Ctsf Cathepsin F, Mus musculus [Q9R013]

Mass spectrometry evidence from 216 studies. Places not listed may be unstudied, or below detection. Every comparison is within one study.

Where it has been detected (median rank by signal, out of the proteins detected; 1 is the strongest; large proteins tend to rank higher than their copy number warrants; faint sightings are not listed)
seminal vesicle fluid — rank 160 of 530 (2 studies, 97 to 220)
urine — rank 370 of 2000 (1 study)
microglia — rank 860 of 6100 (8 studies, middle half 650 to 980)
mast cells — rank 1500 of 6600 (1 study)
gonadal white adipocytes — rank 1800 of 7600 (1 study)
hepatocytes — rank 1700 of 6600 (3 studies, 1200 to 1800)
immortalized macrophages — rank 1500 of 4900 (1 study)
brown adipose tissue — rank 1400 of 4500 (8 studies, middle half 1300 to 1900)
ovary — rank 2000 of 6900 (2 studies)
skin fibroblasts — rank 1800 of 5400 (1 study)
kidney glomerulus — rank 2300 of 8800 (1 study)
primary hepatocytes — rank 1800 of 4900 (2 studies, 1500 to 2100)
saliva — rank 1300 of 2700 (1 study)
cerebrospinal fluid — rank 1100 of 1900 (3 studies, 820 to 1200)
calvarial osteoblasts — rank 1900 of 4800 (1 study)
liver — rank 2000 of 5100 (67 studies, middle half 1600 to 2500)
retina — rank 2600 of 7300 (3 studies, 1900 to 4000)
liver sinusoidal endothelial cells — rank 2500 of 6500 (1 study)
right ventricle — rank 2200 of 4800 (2 studies)
astrocytes — rank 2700 of 6800 (2 studies, 2000 to 3400)
testis — rank 2700 of 7200 (5 studies, 1800 to 4900)
left ventricle — rank 2300 of 4800 (3 studies, 2200 to 2300)
cortex — rank 2700 of 6700 (1 study)
heart — rank 2300 of 4800 (9 studies, middle half 2100 to 3300)
MIN6 cells — rank 3200 of 8300 (1 study)
Y1 cells — rank 2100 of 3400 (1 study)
liver-recruited macrophages — rank 2500 of 4600 (1 study)
pancreas — rank 3300 of 7400 (2 studies, 2900 to 3600)
muscle — rank 2200 of 3500 (1 study)
subcutaneous white adipose tissue — rank 3200 of 6900 (2 studies, 3100 to 3200)
sublingual gland — rank 2400 of 3900 (1 study)
kidney — rank 3000 of 5900 (14 studies, middle half 1900 to 3300)
subcutaneous adipose tissue — rank 3000 of 6200 (2 studies, 2000 to 4000)
BV-2 cells — rank 3500 of 8100 (1 study)
cultured microglia — rank 3300 of 7000 (1 study)
epididymal white adipose tissue — rank 2900 of 5500 (4 studies, 2500 to 3200)
visceral adipose tissue — rank 3300 of 6400 (2 studies, 2600 to 3900)
spinal cord stem cell cultures — rank 2900 of 4900 (1 study)
prefrontal cortex — rank 3100 of 5600 (2 studies, 2800 to 3400)
cardiomyocytes — rank 3200 of 5800 (2 studies, 2700 to 3600)
submandibular gland — rank 2600 of 3900 (1 study)
lung fibroblasts — rank 3600 of 7100 (1 study)
embryonic stem cells — rank 3600 of 7200 (3 studies, 3500 to 5400)
adipose tissue — rank 3500 of 6500 (1 study)
cerebellum — rank 3500 of 6500 (4 studies, 2400 to 4100)
glomeruli — rank 4300 of 9700 (1 study)
brain endothelial cells — rank 3500 of 6400 (2 studies)
small intestine — rank 3600 of 6900 (1 study)
fibroblasts — rank 3900 of 7900 (1 study)
cerebral cortex — rank 3700 of 6900 (4 studies, 2300 to 4500)
peritoneal macrophages — rank 3600 of 6800 (1 study)
skeletal muscle — rank 3800 of 7500 (2 studies, 3700 to 4000)
pancreatic islets — rank 3800 of 7200 (4 studies, 2800 to 4900)
neural retina — rank 3500 of 6200 (2 studies, 3300 to 3700)
brain — rank 3700 of 6700 (15 studies, middle half 3000 to 4000)
hypothalamus — rank 3900 of 7100 (3 studies, 3400 to 4000)
stomach — rank 4200 of 8000 (2 studies, 4000 to 4300)
splenic red pulp macrophages — rank 3800 of 6400 (1 study)
thoracic aorta — rank 4200 of 7900 (1 study)
heart left ventricle — rank 3500 of 5000 (1 study)
primary neurons — rank 4800 of 9200 (1 study)
hippocampus — rank 4200 of 6800 (10 studies, middle half 3000 to 4500)
thalamus — rank 4900 of 8800 (1 study)
striatum — rank 4300 of 6700 (2 studies, 3400 to 5200)
dorsal root ganglion — rank 5100 of 8800 (2 studies, 4500 to 5600)
cortical astrocytes — rank 4400 of 6500 (1 study)
spermatocytes — rank 4600 of 7000 (1 study)
forebrain — rank 4800 of 7600 (1 study)
lung — rank 5100 of 8400 (5 studies, 3100 to 6200)
spleen — rank 5200 of 8300 (3 studies, 4400 to 6000)
lymph node T cells — rank 4700 of 7000 (1 study)
spinal cord macrophages — rank 5300 of 8400 (1 study)
spermatogonia — rank 4900 of 7300 (1 study)
jejunum — rank 5200 of 7600 (2 studies, 3800 to 6600)
embryonic fibroblasts — rank 5600 of 8800 (3 studies, 4700 to 5800)
colon — rank 5700 of 8800 (1 study)

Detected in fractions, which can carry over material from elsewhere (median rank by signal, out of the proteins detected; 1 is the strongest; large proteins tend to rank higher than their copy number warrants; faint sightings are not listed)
kidney tubular epithelial cells, mitochondria — rank 410 of 1400 (1 study)
liver, mitochondria — rank 610 of 2600 (2 studies, 590 to 630)
brown adipose tissue, mitochondria — rank 1200 of 4300 (1 study)

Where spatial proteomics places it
lysosome — E14TG2a cells

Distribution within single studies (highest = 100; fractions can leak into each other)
liver 100, kidney 41, brain 27
microglia 100, BV-2 cells 10, cultured microglia 10
liver 100, kidney 45, brain 41

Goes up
Acly shRNA knockdown vs control — mouse C3H10T1/2 cells — 3.4-fold (n=3)
oxaliplatin (50 uM, 48 h) vs vehicle — cultured dorsal root ganglion explants of adult wild-type mice — 1.5-fold (n=4)
aged (24 months) vs young (2 months) — decellularized extracellular matrix of heart tissue from mice — 1.7-fold (n=3)
LPS (6 h) vs untreated — immortalized mouse macrophages (wild type) — 1.5-fold (n=3)
LPS (24 h) vs untreated — immortalized mouse macrophages (wild type) — 1.5-fold (n=3)
4 weeks vs 1 week of age — kidney of C57BL/6J mice — 1.6-fold (n=10)
old (20 months) vs young (3 months) — left ventricle of male C57BL/6J mice — 2.4-fold (n=5)
NPLC0393 vs no NPLC0393, both with CCl4 — liver of male C57BL/6 mice — 1.3-fold (n=3)
4 weeks vs 1 week of age — liver of C57BL/6J mice — 1.5-fold (n=10)
p62 T352A knock-in vs p62 wild type, both with hepatocyte Atg7 knockout — cytoplasmic fraction of livers from 3-month-old C57BL/6 mice — 4.3-fold
ACE2 knockout vs wild type — liver of adult mice — 1.3-fold (n=4)
450 mOsm/l medium vs 350 mOsm/l control, both at 37 °C — quiescent primary lung fibroblasts from mice, grown to confluence in culture — 1.4-fold (n=2)
32 °C vs 37 °C, both in 350 mOsm/l medium — quiescent primary lung fibroblasts from mice, grown to confluence in culture — 1.6-fold (n=2)
old (20 months) vs young (3 months) — right atrium of male C57BL/6J mice — 2.5-fold (n=5)
old (20 months) vs young (3 months) — right ventricle of male C57BL/6J mice — 2.2-fold (n=5)
Mov10l1 conditional knockout vs littermate control — testes of adult mice — 3.2-fold (n=5)
NHWD870 (4 mg/kg, 3 weeks) vs untreated — testis of six-week-old male C57 mice — 1.4-fold (n=3)
old (20 months) vs young (3 months) — ventricular septum of male C57BL/6J mice — 2-fold (n=5)

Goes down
cold (6 °C) for 24 h vs thermoneutrality (30 °C) — crude mitochondrial fraction from brown adipose tissue of adult mice — quantified only in thermoneutral (n=3)
cold (6 °C) for 3 days vs thermoneutrality (30 °C) — crude mitochondrial fraction from brown adipose tissue of adult mice — quantified only in thermoneutral (n=3)
cold (6 °C) for 7 days vs thermoneutrality (30 °C) — crude mitochondrial fraction from brown adipose tissue of adult mice — quantified only in thermoneutral (n=3)
germline Ucp1 knockout vs wild type — brown adipose tissue of adult mice — 2-fold (n=8)
NMDA-induced chemical LTD vs untreated — primary cortical neurons cultured from E16.5 C57BL/6 mouse embryos — 1.7-fold (n=4)
LPS (24 h) vs untreated, in wild type cells — immortalized adult-derived mouse microglial (IMG) cells — 2.1-fold (n=3)
DEN-induced tumor vs saline-treated liver — mitochondria isolated from liver of adult C3H/HeJ mice — 2-fold (n=8)
hepatocyte-specific HyD-LIR-Venus expression (Alb-Cre) vs HyD-LIR flox/flox control without Cre — livers of 5-week-old HyD-LIR flox/flox mice — 2-fold
CCl4 vs olive oil control — liver of male C57BL/6 mice — 1.7-fold (n=3)
high-fat diet vs chow diet, both vehicle-treated — liver tissue of adult male C57BL/6N mice on a high-fat diet vs liver tissue of adult male C57BL/6N mice on a chow diet — 2.2-fold (n=3)
IMT vs vehicle, both on a chow diet — ultrapure mitochondria isolated from liver of adult male C57BL/6N mice on a chow diet — 1.7-fold (n=3)
high-fat diet vs chow diet, both vehicle-treated — ultrapure mitochondria isolated from liver of adult male C57BL/6N mice on a high-fat diet vs ultrapure mitochondria isolated from liver of adult male C57BL/6N mice on a chow diet — 2.3-fold (n=3)
high-fat diet vs normal chow diet — liver of adult male C57BL/6J mice — 1.9-fold (n=2)
hepatocyte Tsc1 knockout vs wild type — livers of adult female mice after 24 h fasting — 1.8-fold (n=4)
hepatocyte Tsc1 knockout with RagA GTP vs wild type — livers of adult female mice after 24 h fasting — 1.7-fold (n=4)
advanced NASH (fibrotic) vs normal — liver of mice — 2-fold (n=8)
Western diet with sugar water vs low-fat control diet — liver of adult male B6129SF1/J mice — 1.8-fold (n=10)
hepatocyte-specific Atg7 knockout vs control — cytoplasmic fraction of livers from 3-month-old C57BL/6 mice — 3.1-fold
hepatocyte Atg7 knockout with p62 S351A vs control — cytoplasmic fraction of livers from 3-month-old C57BL/6 mice — 1.9-fold
hepatocyte Atg7 knockout with p62 T352A vs control — cytoplasmic fraction of livers from 3-month-old C57BL/6 mice — 1.9-fold
high-fat diet vs low-fat diet — liver of mice — 1.7-fold (n=5)
high-fat diet vs normal chow diet — liver of mice — 2.3-fold (n=8)
postnatal day 5 vs day 2 — oocytes isolated from mouse ovaries — quantified only in P2 (n=6)
siRNA knockdown vs negative control siRNA — cultured NG2-positive pericytes from mouse skin — 3.1-fold (n=3)
IFN-γ activation vs resting — phagosomes isolated from RAW264.7 mouse macrophages — 6.7-fold (n=3)
Pkp2 conditional knockout vs control — right ventricle of mice — 1.4-fold (n=5)
zygotene vs leptotene spermatocytes — sorted male germ cells from mouse testis — 1.9-fold (n=3)

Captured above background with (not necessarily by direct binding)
LysoTag lysosome IP vs mock IP, wild-type VPS35 — anti-HA pull-downs from immortalized mouse embryonic fibroblasts — 190-fold (n=6)
LysoTag lysosome IP vs mock IP, VPS35 D620N — anti-HA pull-downs from immortalized mouse embryonic fibroblasts — 96-fold (n=6)
LysoTag lysosome IP vs mock IP — anti-HA pull-downs from homozygous VPS35 D620N knock-in mouse embryonic fibroblasts — quantified only in DMSO lysosome IP (n=6)
LysoTag (L+) lysosome IP vs control (L-) IP — lysosome immunoprecipitates from liver of adult mice — 100-fold (n=3)
CLOCK pull-down vs IgG control, ZT4 — chromatin immunoprecipitates from formaldehyde-crosslinked lung of C57BL/6N mice — 2.8-fold (n=3)

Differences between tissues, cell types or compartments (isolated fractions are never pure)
liver vs brain — Mus musculus — 3.7-fold higher (n=2)
liver vs brain — Mus musculus — 2.4-fold higher (n=2)